BCAM (Basal cell adhesion molecule), Homo sapiens [P50895] (entries 1 to 280 of 840)

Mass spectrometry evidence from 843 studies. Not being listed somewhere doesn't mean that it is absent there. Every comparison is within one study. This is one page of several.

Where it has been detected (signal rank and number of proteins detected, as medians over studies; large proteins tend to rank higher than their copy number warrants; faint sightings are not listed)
• KURAMOCHI cells | rank 37 of 5100 (1 study)
• TT cells | rank 53 of 8100 (1 study)
• temporal artery | rank 79 of 4200 (1 study)
• occipital artery | rank 100 of 4200 (1 study)
• mammary xenograft tumor (Homo sapiens with Mus musculus) | rank 190 of 8100 (1 study)
• glomerulus | rank 88 of 1600 (6 studies, 66 to 140)
• inner limiting membrane | rank 85 of 670 (1 study)
• glomeruli | rank 93 of 790 (5 studies, 74 to 180)
• infected red blood cells (Plasmodium falciparum with Homo sapiens) | rank 150 of 1900 (1 study)
• pancreatic neuroendocrine neoplasm | rank 280 of 7000 (1 study)
• KYSE-270 cells | rank 330 of 8300 (1 study)
• thoracic aorta | rank 320 of 6800 (1 study)
• epiretinal membrane | rank 140 of 1200 (1 study)
• kidney tubulointerstitium | rank 360 of 6800 (1 study)
• stem cell-derived cardiomyocyte aggregates | rank 280 of 4000 (1 study)
• OVSAHO cells | rank 320 of 5000 (1 study)
• ovarian tumor | rank 400 of 7300 (3 studies, 320 to 2000)
• decidua | rank 210 of 1900 (1 study)
• trigeminal ganglion | rank 240 of 2300 (1 study)
• ovarian carcinoma | rank 340 of 4400 (1 study)
• MFM223 and MDA-MB-231 cells | rank 470 of 6900 (1 study)
• coronary artery | rank 170 of 880 (1 study)
• thyroid gland | rank 380 of 4000 (3 studies, 360 to 690)
• VM-Cub-1 cells | rank 290 of 2400 (1 study)
• kidney cortex | rank 440 of 4600 (2 studies, 380 to 490)
• anterior lens capsule | rank 480 of 5500 (1 study)
• left atrial appendage | rank 310 of 2200 (1 study)
• iris | rank 350 of 2800 (1 study)
• thyroid | rank 290 of 1900 (2 studies, 150 to 440)
• NIH:OVCAR-3 cells | rank 480 of 4900 (1 study)
• N/TERT-1 keratinocytes | rank 580 of 6900 (1 study)
• HT-29 cells | rank 610 of 7500 (5 studies, 430 to 1400)
• VCaP cells | rank 570 of 6300 (2 studies, 380 to 760)
• kidney organoids | rank 470 of 3800 (2 studies, 310 to 630)
• Huh7 cells | rank 640 of 7000 (12 studies, middle half 410 to 1000)
• lung | rank 440 of 3200 (10 studies, middle half 310 to 930)
• intestine | rank 400 of 2600 (1 study)
• prostate | rank 390 of 2500 (5 studies, 280 to 2400)
• lens capsule | rank 210 of 680 (2 studies, 100 to 310)
• cerebral arteries | rank 160 of 430 (1 study)
• intracranial artery | rank 160 of 420 (1 study)
• BeWo b30 cells | rank 520 of 4000 (1 study)
• kidney tubules | rank 580 of 5000 (1 study)
• tubulointerstitium | rank 300 of 1300 (1 study)
• NCI-H292 cells | rank 380 of 2000 (1 study)
• HepG2 cells | rank 660 of 6200 (19 studies, middle half 480 to 1000)
• meninges | rank 440 of 2800 (2 studies, 140 to 750)
• tumor | rank 660 of 6200 (1 study)
• iPSC-derived cardioids | rank 590 of 4600 (1 study)
• uterosacral ligament | rank 260 of 870 (1 study)
• nasal mucosa | rank 440 of 2400 (2 studies, 330 to 540)
• craniopharyngioma | rank 540 of 3600 (1 study)
• Huh7 cells (Homo sapiens with SARS coronavirus) | rank 720 of 6500 (1 study)
• induced hepatocytes | rank 690 of 5900 (1 study)
• blood | rank 430 of 2200 (2 studies, 250 to 600)
• femoral artery | rank 560 of 3600 (1 study)
• left ventricle | rank 660 of 5000 (5 studies, 380 to 1100)
• placental villi | rank 530 of 3200 (1 study)
• breast | rank 480 of 2600 (5 studies, 340 to 1700)
• placental villi (Homo sapiens with Zika virus) | rank 550 of 3200 (1 study)
• dermis | rank 460 of 2300 (3 studies, 220 to 600)
• Huh-7 Lunet cells | rank 510 of 2700 (1 study)
• infrarenal aorta | rank 480 of 2300 (1 study)
• CaOV3 cells | rank 710 of 5000 (1 study)
• urine | rank 330 of 1100 (11 studies, middle half 290 to 390)
• alveolar type 2 epithelial cells | rank 520 of 2600 (1 study)
• paraganglioma | rank 620 of 3500 (1 study)
• LPS141 cells | rank 870 of 6600 (1 study)
• carotid atherosclerotic plaque | rank 590 of 3000 (2 studies, 580 to 600)
• cardiac organoids | rank 790 of 5200 (2 studies, 450 to 1100)
• lung adenocarcinoma cells | rank 950 of 7100 (2 studies, 880 to 1000)
• lymph node perfusate | rank 430 of 1500 (1 study)
• myocardium | rank 600 of 2800 (1 study)
• Huh7 cells (Homo sapiens with Dengue virus) | rank 500 of 1800 (1 study)
• interventricular septum | rank 860 of 5400 (1 study)
• neuroepithelial stem cells | rank 660 of 3200 (1 study)
• HepAD38 cells | rank 770 of 4400 (1 study)
• HBLAK cells | rank 570 of 2400 (1 study)
• choroid plexus organoids | rank 940 of 6300 (1 study)
• PEO1 cells | rank 940 of 6300 (1 study)
• left ventricle myocardium | rank 620 of 2700 (2 studies, 380 to 860)
• motor cortex | rank 660 of 3000 (1 study)
• synovial membrane | rank 1000 of 7000 (1 study)
• right atrial appendage | rank 780 of 3900 (1 study)
• heart left ventricle | rank 690 of 3100 (5 studies, 570 to 980)
• SW1990 cells | rank 1000 of 7000 (1 study)
• A549-hACE2 cells | rank 1000 of 6700 (1 study)
• olfactory mucosa | rank 720 of 3300 (1 study)
• lung tumor | rank 860 of 4700 (5 studies, 640 to 2100)
• HMC3 cells | rank 1100 of 8100 (2 studies, 750 to 1500)
• BEAS-2B cells | rank 840 of 4400 (2 studies, 450 to 1200)
• A549-hACE2 cells (Homo sapiens with Severe acute respiratory syndrome coronavirus 2) | rank 1000 of 6700 (1 study)
• heart | rank 680 of 2800 (5 studies, 200 to 910)
• carotid artery | rank 600 of 2200 (1 study)
• SCaBER cells | rank 960 of 5400 (1 study)
• endometrium | rank 830 of 4000 (1 study)
• OVCAR-3 cells | rank 1100 of 7300 (3 studies, 590 to 1300)
• red blood cells | rank 310 of 550 (5 studies, 190 to 450)
• peripheral nerve | rank 280 of 450 (1 study)
• urinary bladder | rank 740 of 3100 (2 studies, 390 to 1100)
• alveoli | rank 500 of 1400 (1 study)
• VL-17A cells | rank 1100 of 6100 (1 study)
• chorionic villi | rank 470 of 1100 (2 studies, 320 to 620)
• CHLA-266 cells | rank 740 of 2700 (1 study)
• prostate tumor orthograft (Homo sapiens with Mus musculus) | rank 770 of 3000 (1 study)
• C-28/I2 cells | rank 890 of 3800 (1 study)
• HBEC3-KT cells | rank 990 of 4600 (1 study)
• SCC-25 cells | rank 830 of 3300 (1 study)
• right atrium | rank 1100 of 5200 (2 studies, 1000 to 1100)
• breast lobules | rank 440 of 900 (1 study)
• 3D intestinal model | rank 480 of 1100 (1 study)
• BT-474 cells | rank 1100 of 5800 (4 studies, 680 to 1600)
• kidney | rank 820 of 3100 (8 studies, middle half 410 to 940)
• iPSC-derived cardiomyocytes | rank 1000 of 4600 (8 studies, middle half 510 to 1500)
• ABC-1 cells | rank 870 of 3300 (1 study)
• nasal epithelium ALI culture (Homo sapiens with Severe acute respiratory syndrome coronavirus 2) | rank 1000 of 4300 (1 study)
• retina | rank 990 of 4100 (2 studies, 980 to 1000)
• nasal epithelium ALI culture | rank 1000 of 4300 (1 study)
• Huh7 cells (Homo sapiens with Severe acute respiratory syndrome coronavirus 2) | rank 1200 of 5900 (2 studies, 640 to 1800)
• metastatic tumor | rank 720 of 2100 (1 study)
• right ventricle myocardium | rank 810 of 2600 (1 study)
• bone marrow reticulocytes | rank 660 of 1700 (1 study)
• amniotic fluid | rank 670 of 1700 (2 studies, 500 to 840)
• breast tumor | rank 980 of 3700 (8 studies, middle half 800 to 1800)
• Hep3B2.1-7 cells | rank 1300 of 6600 (1 study)
• bronchoalveolar lavage fluid | rank 720 of 1900 (2 studies, 700 to 750)
• A1847 cells | rank 1100 of 4400 (1 study)
• left atrium | rank 1200 of 5300 (1 study)
• SK-BR-3 cells | rank 1300 of 5600 (3 studies, 830 to 1400)
• IGROV1 cells | rank 1200 of 5200 (1 study)
• midbrain organoids | rank 1400 of 6300 (1 study)
• soleus muscle | rank 1200 of 4700 (2 studies, 930 to 1400)
• colon submucosa/wall | rank 950 of 3000 (1 study)
• HaCaT cells | rank 1100 of 3900 (7 studies, 750 to 2000)
• retinal pigment epithelium | rank 1500 of 7100 (1 study)
• MCF7-TR cells | rank 620 of 1300 (1 study)
• 3D intestinal model (Homo sapiens with Entamoeba histolytica) | rank 620 of 1200 (1 study)
• visceral adipose tissue | rank 850 of 2300 (3 studies, 830 to 1000)
• mitral valve | rank 980 of 3000 (1 study)
• cardiac microtissue | rank 1000 of 3300 (1 study)
• exocrine pancreas parenchyma | rank 920 of 2500 (1 study)
• ovarian clear cell carcinoma cells | rank 1500 of 6100 (1 study)
• MCF7 and T47D cells | rank 1600 of 7400 (1 study)
• C3A cells | rank 1100 of 3400 (1 study)
• lung alveoli | rank 780 of 1700 (1 study)
• adrenal gland | rank 1500 of 6300 (3 studies, 370 to 2100)
• induced pluripotent stem cells | rank 1700 of 7500 (16 studies, middle half 1500 to 2100)
• NCI-H838 cells | rank 1100 of 3100 (1 study)
• stem cell-derived islets | rank 1300 of 4700 (1 study)
• RMG-1 cells | rank 990 of 2500 (1 study)
• BT40 cells | rank 1300 of 4600 (1 study)
• Huh7 cells (Homo sapiens with MERS coronavirus) | rank 1600 of 6900 (1 study)
• reticulocytes | rank 680 of 1200 (1 study)
• proximal tubular epithelial cells | rank 1600 of 6400 (1 study)
• RD cells (Homo sapiens with Enterovirus A71) | rank 1000 of 2600 (1 study)
• KBM-7 cells | rank 1800 of 7500 (1 study)
• cerebrospinal fluid | rank 700 of 1200 (8 studies, middle half 620 to 770)
• HGEK-16 gingival keratinocytes (Homo sapiens with Aggregatibacter aphrophilus with Aggregatibacter actinomycetemcomitans) | rank 1200 of 3300 (1 study)
• prefrontal cortex | rank 1900 of 8500 (1 study)
• subcutaneous adipose tissue | rank 1100 of 3100 (4 studies, 820 to 1300)
• sural nerve | rank 620 of 920 (1 study)
• A431 cells | rank 1800 of 7900 (3 studies, 1800 to 3900)
• iPSC-derived midbrain progenitor cells | rank 1700 of 6700 (1 study)
• U251 cells | rank 1600 of 5400 (3 studies, 1400 to 2300)
• muscle-tendon tissue | rank 1200 of 3000 (1 study)
• oral squamous cell carcinoma | rank 1400 of 4600 (1 study)
• Ishikawa cells | rank 1600 of 5400 (2 studies, 1500 to 1600)
• placenta | rank 850 of 1600 (3 studies, 440 to 1500)
• PNT1A cells | rank 1600 of 5300 (1 study)
• gastric cancer cell lines | rank 1900 of 7500 (1 study)
• oral squamous cell carcinoma tissue | rank 890 of 1700 (1 study)
• H292 cells | rank 890 of 1700 (1 study)
• HGEK-16 gingival keratinocytes | rank 1200 of 3100 (1 study)
• ACH-3P cells | rank 1100 of 2600 (1 study)
• pancreatic β-like cell spheroids | rank 1100 of 2400 (1 study)
• lung airway cells | rank 850 of 1500 (1 study)
• iPSC-derived midbrain dopaminergic neurons | rank 1800 of 6800 (2 studies, 590 to 3000)
• IMR-90 cells | rank 1900 of 7500 (1 study)
• LX-2 cells | rank 1900 of 7300 (2 studies, 1100 to 2700)
• NCI-H1568 cells | rank 1900 of 7200 (1 study)
• bile duct | rank 1600 of 4600 (1 study)
• iPSC-derived cardiac cells | rank 1900 of 6800 (1 study)
• U2OS cells | rank 1700 of 5200 (18 studies, middle half 1400 to 2500)
• HGEK-16 gingival keratinocytes (Homo sapiens with Aggregatibacter actinomycetemcomitans) | rank 1300 of 3300 (1 study)
• adrenal medulla | rank 1100 of 2400 (1 study)
• fibroblastic foci | rank 1200 of 2700 (1 study)
• skeletal muscle | rank 1200 of 2800 (10 studies, middle half 1100 to 1500)
• testis | rank 1000 of 2000 (1 study)
• cardiac fibroblasts | rank 1500 of 3900 (1 study)
• appendix | rank 1100 of 2000 (1 study)
• mural thrombus | rank 980 of 1700 (1 study)
• AGS cells | rank 1700 of 5300 (3 studies, 960 to 1800)
• T47D cells | rank 1600 of 4800 (7 studies, 980 to 2400)
• RH36 cells | rank 1600 of 4300 (1 study)
• skin | rank 1400 of 3600 (8 studies, middle half 1200 to 1700)
• pancreas | rank 1900 of 6200 (3 studies, 980 to 3700)
• lymph node | rank 1100 of 2000 (1 study)
• glioma stem cells | rank 2000 of 7000 (3 studies, 2000 to 4200)
• HGEK-16 gingival keratinocytes (Homo sapiens with Aggregatibacter aphrophilus) | rank 1400 of 3300 (1 study)
• Huh7 cells (Homo sapiens with Poliovirus) | rank 1000 of 1800 (1 study)
• A549-ACE2 cells | rank 1900 of 6300 (1 study)
• exocrine pancreas | rank 1900 of 5800 (2 studies, 1200 to 2500)
• Caco-2 cells (Homo sapiens with Severe acute respiratory syndrome coronavirus 2) | rank 1700 of 5100 (4 studies, 1500 to 2000)
• iPSC-derived endothelial cells | rank 2000 of 6700 (1 study)
• HaCaT cells (Homo sapiens with Human alphaherpesvirus 1) | rank 1900 of 5800 (1 study)
• 293T cells | rank 2100 of 7600 (1 study)
• 22Rv1 cells | rank 1800 of 5400 (4 studies, 1000 to 1900)
• perirhinal cortex | rank 1700 of 4900 (1 study)
• pancreatic cancer cell lines | rank 1500 of 3500 (1 study)
• 293T cells (Homo sapiens with Severe acute respiratory syndrome coronavirus 2) | rank 2200 of 7600 (1 study)
• MCF-7 cells | rank 1800 of 5000 (25 studies, middle half 1700 to 2500)
• SCC13 cells | rank 1700 of 4400 (1 study)
• A549 cells (Homo sapiens with Human adenovirus C serotype 5) | rank 1900 of 5600 (1 study)
• endothelial colony forming cells | rank 2300 of 8300 (1 study)
• hepatocyte-like cells | rank 1500 of 3300 (1 study)
• DLD-1 cells | rank 2100 of 6600 (5 studies, 1900 to 2500)
• cardiac endothelial cells | rank 2300 of 8400 (1 study)
• iPSC-derived neurons | rank 2100 of 6900 (5 studies, 880 to 4500)
• A549 cells (Homo sapiens with Simian adenovirus Y25 with Severe acute respiratory syndrome coronavirus 2) | rank 2000 of 6400 (1 study)
• HCT-15 cells | rank 2000 of 5900 (2 studies, 1500 to 2400)
• Huh7 cells (Homo sapiens with Zika virus) | rank 1100 of 1800 (1 study)
• HPDE cells | rank 1300 of 2500 (1 study)
• skeletal muscle fibers | rank 1200 of 2300 (2 studies, 1100 to 1400)
• mesangial cells | rank 2100 of 6800 (1 study)
• A431/CCKBR cells | rank 1500 of 3500 (1 study)
• Hs 578T cells | rank 2000 of 5800 (1 study)
• Caco-2 cells | rank 1800 of 4900 (6 studies, 540 to 2800)
• astrocytes (Homo sapiens with Human immunodeficiency virus 1 with Severe acute respiratory syndrome coronavirus 2) | rank 1900 of 5600 (1 study)
• aortic valve | rank 1600 of 3800 (1 study)
• pancreatic stellate cells | rank 1700 of 4200 (1 study)
• brain organoids (Homo sapiens with Oropouche virus) | rank 1900 of 5200 (1 study)
• low-grade serous ovarian carcinoma cell lines | rank 1900 of 5500 (1 study)
• embryonic stem cells | rank 2200 of 7200 (5 studies, 1700 to 4800)
• epithelium overlying fibroblastic foci | rank 1300 of 2500 (1 study)
• meningioma | rank 1200 of 2100 (1 study)
• PL45 cells | rank 1300 of 2500 (1 study)
• A549-ACE2 cells (Homo sapiens with Severe acute respiratory syndrome coronavirus 2) | rank 2100 of 6300 (1 study)
• MDA-MB-435 cells | rank 1200 of 2000 (1 study)
• pancreatic stroma | rank 1200 of 2000 (1 study)
• epithelial cells | rank 1400 of 2900 (1 study)
• H441 cells | rank 2300 of 7600 (3 studies, 1700 to 3900)
• iPSC-derived cardiomyocyte differentiation culture | rank 1800 of 4400 (1 study)
• A549 cells | rank 2200 of 6500 (22 studies, middle half 1700 to 3000)
• hepatic progenitor cells | rank 1600 of 3400 (1 study)
• colon mucosa | rank 1800 of 4600 (2 studies)
• cerebral organoids | rank 2200 of 6500 (6 studies, 1600 to 3000)
• blood outgrowth endothelial cells | rank 2500 of 8300 (1 study)
• HSC-6 cells | rank 1500 of 3200 (1 study)
• premotor cortex | rank 1600 of 3700 (1 study)
• hESC-derived organoids | rank 2300 of 7200 (1 study)
• QBI-293 cells | rank 2300 of 7000 (1 study)
• HUVEC | rank 2500 of 8500 (3 studies, 2400 to 3100)
• small airway | rank 1400 of 2600 (1 study)
• pancreatic islets | rank 1900 of 4700 (3 studies, 790 to 1900)
• 1411H cells | rank 1300 of 2100 (1 study)
• DU145 cells | rank 2200 of 6200 (2 studies, 1900 to 2500)
• Panc 10.05 cells | rank 2100 of 5500 (1 study)
• HPAC cells | rank 1300 of 2200 (2 studies, 990 to 1600)
• cerebral cortex | rank 2100 of 5500 (4 studies, 1800 to 2800)
• EBC-1 cells | rank 2000 of 5000 (2 studies, 1700 to 2300)
• astrocytes | rank 1800 of 4000 (2 studies, 1200 to 2400)
• MRC-5 cells | rank 2200 of 5900 (1 study)
• enteroids | rank 2300 of 6300 (1 study)
• H226 cells | rank 1600 of 3100 (1 study)
• myotubes | rank 1400 of 2500 (3 studies, 1300 to 2000)
• metastatic pancreatic ductal adenocarcinoma tumor | rank 2400 of 7000 (1 study)
• honeycomb cyst airway | rank 1700 of 3500 (1 study)
• RD cells | rank 2600 of 7700 (2 studies, 2200 to 2900)
• pancreatic duct-like organoids | rank 2100 of 5200 (2 studies, 1500 to 2700)
• colon | rank 2000 of 4800 (3 studies, 1500 to 2300)
• aortic endothelial cells | rank 2700 of 8600 (1 study)
• iPS cells | rank 1800 of 3800 (4 studies, 1300 to 2100)
• entorhinal cortex | rank 2000 of 4800 (1 study)
• SQ20B cells | rank 1700 of 3200 (1 study)
• iPSC-derived astrocytes | rank 2500 of 6800 (4 studies, 2300 to 4100)
• thrombus | rank 1400 of 2300 (1 study)
• ARPE-19 cells | rank 2400 of 6600 (2 studies, 1500 to 3300)
• DKFZ-BT66 cells | rank 2300 of 5700 (1 study)
• SW480 cells | rank 2600 of 7400 (6 studies, 1500 to 3100)
• HCC1937 cells | rank 1900 of 4100 (1 study)